**Sus scrofa UBR5 Ubiquitin protein ligase E3 component n-recognin 5**

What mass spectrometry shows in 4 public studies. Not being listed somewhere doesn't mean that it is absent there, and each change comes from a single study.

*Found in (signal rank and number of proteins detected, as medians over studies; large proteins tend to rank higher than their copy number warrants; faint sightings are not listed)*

- granulosa cells; #1800 of 3100 (1 study)
- pancreatic ductal organoids; #3500 of 8300 (1 study)
- anterior pituitary cells; #3500 of 6400 (1 study)
- pancreas; #3600 of 6000 (1 study)